gntT D-gluconate transporter, Pseudomonas putida

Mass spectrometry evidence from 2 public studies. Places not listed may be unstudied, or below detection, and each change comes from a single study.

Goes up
Pseudomonas putida KT2440 CRISPRi strains engineered for isoprenol production | CRISPRi PP_0368+PP_0528+PP_0812 vs control strain | 1.6-fold (n=3)
Pseudomonas putida KT2440 CRISPRi strains engineered for isoprenol production | CRISPRi PP_0368+PP_0751+PP_0812 vs control strain | 1.6-fold (n=3)
Pseudomonas putida KT2440 CRISPRi strains engineered for isoprenol production | CRISPRi PP_0368+PP_0751+PP_0813 vs control strain | 1.7-fold (n=3)
Pseudomonas putida KT2440 CRISPRi strains engineered for isoprenol production | CRISPRi PP_0368+PP_0812+PP_0814 vs control strain | 1.8-fold (n=3); this study has 2 more such comparisons

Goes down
Pseudomonas putida KT2440 CRISPRi strains engineered for isoprenol production | CRISPRi PP_0751+PP_4192 vs control strain | 2.1-fold (n=3)
Pseudomonas putida KT2440 CRISPRi strains engineered for isoprenol production | CRISPRi PP_0813+PP_0814+PP_0815 vs control strain | 1.7-fold (n=3)
rhamnolipid-producing Pseudomonas putida JAG1 (KT2440 derivative) cells grown in M9 mineral medium | acetate vs glucose as sole carbon source | 230-fold (n=5)